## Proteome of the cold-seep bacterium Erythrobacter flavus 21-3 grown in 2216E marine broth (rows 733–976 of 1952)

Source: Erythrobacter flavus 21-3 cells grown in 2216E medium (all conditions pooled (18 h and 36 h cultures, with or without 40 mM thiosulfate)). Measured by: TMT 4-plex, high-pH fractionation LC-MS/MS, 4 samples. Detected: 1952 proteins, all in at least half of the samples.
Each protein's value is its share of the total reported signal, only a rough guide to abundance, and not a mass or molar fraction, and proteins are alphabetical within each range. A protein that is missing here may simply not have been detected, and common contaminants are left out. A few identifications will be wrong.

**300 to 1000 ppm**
gene or accession,protein
argF,ornithine carbamoyltransferase
aroA,3-phosphoshikimate 1-carboxyvinyltransferase
D0Y83_00045,succinyl-diaminopimelate desuccinylase
D0Y83_00345,Dyp-type peroxidase
D0Y83_00355,catalase
D0Y83_00450,Stringent starvation protein B
D0Y83_00460,guanylate kinase
D0Y83_00520,DUF2945 domain-containing protein
D0Y83_00590,HPF/RaiA family ribosome-associated protein
D0Y83_00735,acyl-CoA dehydrogenase
D0Y83_00765,cytochrome P450
D0Y83_00950,complex I NDUFA9 subunit family protein
D0Y83_00965,dienelactone hydrolase family protein
D0Y83_01085,NADH:flavin oxidoreductase/NADH oxidase family protein
D0Y83_01290,type II toxin-antitoxin system HipA family toxin
D0Y83_01345,MBL fold metallo-hydrolase
D0Y83_01410,two-component sensor histidine kinase
D0Y83_01500,aldehyde dehydrogenase family protein
D0Y83_01965,TldD/PmbA family protein
D0Y83_02100,RidA family protein
D0Y83_02285,TIGR01244 family phosphatase
D0Y83_02340,SDR family NAD(P)-dependent oxidoreductase
D0Y83_02385,histidinol phosphate phosphatase
D0Y83_02430,biopolymer transporter ExbD
D0Y83_02570,5-(carboxyamino)imidazole ribonucleotide synthase
D0Y83_02735,S41 family peptidase
D0Y83_02795,NAD(P)H-quinone oxidoreductase
D0Y83_02830,gamma carbonic anhydrase family protein
D0Y83_02845,porphobilinogen synthase
D0Y83_03000,dephospho-CoA kinase
D0Y83_03065,protein-L-isoaspartate O-methyltransferase
D0Y83_03110,50S ribosomal protein L13
D0Y83_03165,quinone-dependent dihydroorotate dehydrogenase
D0Y83_03200,SufD family Fe-S cluster assembly protein
D0Y83_03225,Uncharacterized protein
D0Y83_03230,DUF3035 domain-containing protein
D0Y83_03265,M23 family peptidase
D0Y83_03330,DUF2183 domain-containing protein
D0Y83_03760,FKBP-type peptidyl-prolyl cis-trans isomerase
D0Y83_03855,peptidase
D0Y83_03930,cytochrome P450
D0Y83_03970,DUF3576 domain-containing protein
D0Y83_04125,acyl-CoA dehydrogenase
D0Y83_04165,right-handed parallel beta-helix repeat-containing protein
D0Y83_04220,DNA-binding response regulator
D0Y83_04295,class I SAM-dependent methyltransferase
D0Y83_04315,GAF domain-containing protein
D0Y83_04365,4-coumarate--CoA ligase
D0Y83_04530,Lipoprotein
D0Y83_04650,lipid kinase
D0Y83_04945,phosphoribosylglycinamide synthetase
D0Y83_05265,flavodoxin-dependent (E)-4-hydroxy-3-methylbut-2-enyl-diphosphate synthase
D0Y83_05355,CoA transferase
D0Y83_05395,replicative DNA helicase
D0Y83_05425,DUF4136 domain-containing protein
D0Y83_05500,oxygen-dependent coproporphyrinogen oxidase
D0Y83_05565,DUF937 domain-containing protein
D0Y83_05585,Uncharacterized protein
D0Y83_05795,pyridine nucleotide-disulfide oxidoreductase
D0Y83_05955,MobA-like NTP transferase domain-containing protein
D0Y83_06060,methylmalonyl-CoA carboxyltransferase
D0Y83_06330,DUF4230 domain-containing protein
D0Y83_06420,potassium transporter TrkA
D0Y83_06485,dihydroorotase
D0Y83_06500,ParA family protein
D0Y83_06590,Anti-sigma K factor RskA C-terminal domain-containing protein
D0Y83_06635,N-acetylmuramoyl-L-alanine amidase
D0Y83_06660,serine/threonine protein phosphatase
D0Y83_06740,molecular chaperone
D0Y83_06905,type II and III secretion system protein family protein
D0Y83_07035,autotransporter domain-containing protein
D0Y83_07170,UDP-N-acetylmuramate--L-alanine ligase
D0Y83_07180,D-alanine--D-alanine ligase
D0Y83_07185,FtsQ-type POTRA domain-containing protein
D0Y83_07200,SPOR domain-containing protein
D0Y83_07215,Uncharacterized protein
D0Y83_07270,glutathione S-transferase
D0Y83_07435,Uncharacterized protein
D0Y83_07510,CoA pyrophosphatase
D0Y83_07780,DEAD/DEAH box helicase
D0Y83_07870,pirin family protein
D0Y83_08060,DUF4398 domain-containing protein
D0Y83_08070,50S ribosomal protein L27
D0Y83_08120,YdiU family protein
D0Y83_08125,alpha/beta hydrolase
D0Y83_08160,16S rRNA (uracil(1498)-N(3))-methyltransferase
D0Y83_08205,histidine phosphatase family protein
D0Y83_08230,2OG-Fe(II) oxygenase
D0Y83_08415,DUF541 domain-containing protein
D0Y83_08440,polyprenyl synthetase family protein
D0Y83_08460,DNA polymerase III subunit gamma/tau
D0Y83_08875,CusA/CzcA family heavy metal efflux RND transporter
D0Y83_08950,Uncharacterized protein
D0Y83_08970,ArsR family transcriptional regulator
D0Y83_08980,MBL fold metallo-hydrolase
D0Y83_08985,DoxX family protein
D0Y83_09100,OmpW family protein
D0Y83_09105,winged helix-turn-helix transcriptional regulator
D0Y83_09255,ShlB/FhaC/HecB family hemolysin secretion/activation protein
D0Y83_09260,FecR protein domain-containing protein
D0Y83_09340,oxygen-insensitive NAD(P)H nitroreductase
D0Y83_09400,glutathione-dependent disulfide-bond oxidoreductase
D0Y83_09560,hemerythrin domain-containing protein
D0Y83_09595,aminoglycoside phosphotransferase
D0Y83_09655,NAD kinase
D0Y83_09740,carbonic anhydrase
D0Y83_09805,5-formyltetrahydrofolate cyclo-ligase
D0Y83_09935,XRE family transcriptional regulator
D0Y83_10065,sensor histidine kinase
D0Y83_10105,amidohydrolase
D0Y83_10135,polyisoprenoid-binding protein
D0Y83_10210,pantetheine-phosphate adenylyltransferase
D0Y83_10215,peptidylprolyl isomerase
D0Y83_10245,DUF481 domain-containing protein
D0Y83_10315,PAS domain S-box protein
D0Y83_10325,DNA primase
D0Y83_10375,Uncharacterized protein
D0Y83_10615,aspartyl/asparaginyl beta-hydroxylase domain-containing protein
D0Y83_10750,patatin-like protein
D0Y83_10800,universal stress protein
D0Y83_10845,sporulation protein SsgA
D0Y83_11075,"bifunctional 2-C-methyl-D-erythritol 4-phosphate cytidylyltransferase/2-C-methyl-D-erythritol 2,4-cyclodiphosphate synthase"
D0Y83_11125,methylenetetrahydrofolate--tRNA-(uracil(54)- C(5))-methyltransferase (FADH(2)-oxidizing) TrmFO
D0Y83_11370,ribonuclease J
D0Y83_11475,Uncharacterized protein
D0Y83_11635,"acyl-CoA ligase (AMP-forming), exosortase A system-associated"
D0Y83_11810,RsmB/NOP family class I SAM-dependent RNA methyltransferase
D0Y83_11900,50S ribosomal protein L11 methyltransferase
D0Y83_12015,pyridine nucleotide-disulfide oxidoreductase
D0Y83_12085,AMP nucleosidase
D0Y83_12100,30S ribosomal protein S6--L-glutamate ligase
D0Y83_12150,50S ribosomal protein L19
D0Y83_12215,(d)CMP kinase
D0Y83_12395,mannose-1-phosphate guanylyltransferase
D0Y83_12525,Pentapeptide repeat-containing protein
D0Y83_12555,glutathione S-transferase
D0Y83_12815,Secreted protein
D0Y83_12825,class C beta-lactamase-related serine hydrolase
D0Y83_12870,50S ribosomal protein L15
D0Y83_12935,50S ribosomal protein L16
D0Y83_12960,50S ribosomal protein L23
D0Y83_12995,30S ribosomal protein S12
D0Y83_13000,abortive phage infection protein
D0Y83_13030,GNAT family N-acetyltransferase
D0Y83_13125,accessory factor UbiK family protein
D0Y83_13140,FAD-binding oxidoreductase
D0Y83_13345,3-deoxy-7-phosphoheptulonate synthase class II
D0Y83_13450,DsbA family oxidoreductase
D0Y83_13510,ketoacyl-ACP synthase III
D0Y83_13630,FMN-dependent NADH-azoreductase
D0Y83_13695,ATP synthase F1 subunit epsilon
D0Y83_13750,heavy-metal-associated domain-containing protein
D0Y83_13990,hydroxymethylbilane synthase
D0Y83_14160,transcriptional regulator
D0Y83_14255,spermidine synthase
D0Y83_14380,SufE family protein
D0Y83_14465,response regulator
D0Y83_14480,Uncharacterized protein
D0Y83_14585,nitronate monooxygenase
D0Y83_14595,"3(2),5-bisphosphate nucleotidase CysQ"
D0Y83_14605,acyl-CoA dehydrogenase
D0Y83_14755,flagellar hook basal-body protein
D0Y83_14865,flagellar basal body-associated protein FliL
D0Y83_15000,Ubiquinol-cytochrome c chaperone domain-containing protein
D0Y83_15005,DUF177 domain-containing protein
D0Y83_15035,ferrous iron transporter B
D0Y83_15045,COQ9 family protein
D0Y83_15070,Uncharacterized protein
D0Y83_15235,peroxiredoxin
D0Y83_15290,PAS domain S-box protein
D0Y83_15300,5-oxoprolinase
D0Y83_15335,CHAT domain-containing protein
D0Y83_15400,crotonase/enoyl-CoA hydratase family protein
D0Y83_15410,LL-diaminopimelate aminotransferase
D0Y83_15450,N-acetyltransferase
D0Y83_15465,response regulator
D0Y83_15470,histidine kinase
D0Y83_15535,DUF192 domain-containing protein
D0Y83_15555,Uncharacterized protein
D0Y83_15610,CoA transferase subunit B
D0Y83_15650,FAD-dependent oxidoreductase
D0Y83_15655,alpha/beta fold hydrolase
dksA,RNA polymerase-binding protein DksA
eda,bifunctional 4-hydroxy-2-oxoglutarate aldolase/2-dehydro-3-deoxy-phosphogluconate aldolase
exbB,tonB-system energizer ExbB
folE,GTP cyclohydrolase I FolE
folP,dihydropteroate synthase
gcvH,glycine cleavage system protein GcvH
gloB,hydroxyacylglutathione hydrolase
hemA,5-aminolevulinate synthase
hflX,
hisA,1-(5-phosphoribosyl)-5-[(5- phosphoribosylamino)methylideneamino]imidazole-4- carboxamide isomerase
kynB,arylformamidase
lexA,transcriptional repressor LexA
lipB,lipoyl(octanoyl) transferase LipB
mnmG,tRNA uridine-5-carboxymethylaminomethyl(34) synthesis enzyme MnmG
mutL,DNA mismatch repair endonuclease MutL
mutS,DNA mismatch repair protein MutS
pal,peptidoglycan-associated lipoprotein Pal
prsR,PEP-CTERM-box response regulator transcription factor
putP,sodium/proline symporter PutP
queC,7-cyano-7-deazaguanine synthase QueC
rapZ,RNase adapter RapZ
recQ,DNA helicase RecQ
ribA,GTP cyclohydrolase II
rlmN,23S rRNA (adenine(2503)-C(2))-methyltransferase RlmN
rmuC,DNA recombination protein RmuC
rplU,50S ribosomal protein L21
rpoH,RNA polymerase sigma factor RpoH
serB,phosphoserine phosphatase SerB
sulP,sulfate permease
surE,5/3-nucleotidase SurE
uca,urea carboxylase
xth,exodeoxyribonuclease III

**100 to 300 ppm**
symbol,description
coxB,cytochrome c oxidase subunit II
D0Y83_00050,endonuclease
D0Y83_00055,glutathione S-transferase family protein
D0Y83_00925,IS3 family transposase
D0Y83_01025,ArsC family reductase
D0Y83_01905,PAS domain S-box protein
D0Y83_02010,CoA transferase
D0Y83_02490,cytochrome c1
D0Y83_02675,class C beta-lactamase-related serine hydrolase
D0Y83_02885,DUF2807 domain-containing protein
D0Y83_03215,iron-sulfur cluster assembly accessory protein
D0Y83_03650,ATP-dependent helicase
D0Y83_03740,transcriptional repressor
D0Y83_04900,NADPH-dependent oxidoreductase
D0Y83_05340,Uncharacterized protein
D0Y83_05945,tetratricopeptide repeat protein
D0Y83_07265,ATP phosphoribosyltransferase regulatory subunit
D0Y83_07475,cysteine desulfurase
D0Y83_08240,Uncharacterized protein
D0Y83_09920,amidohydrolase
D0Y83_10500,SDR family oxidoreductase
D0Y83_11780,EF-hand domain-containing protein
D0Y83_11845,zinc metalloprotease
D0Y83_12315,tryptophan synthase subunit alpha
D0Y83_12670,LuxR family transcriptional regulator
D0Y83_13895,arylesterase
D0Y83_14125,sulfurtransferase
D0Y83_15285,DNA-binding response regulator
hrcA,heat-inducible transcriptional repressor HrcA
hrpB,ATP-dependent helicase HrpB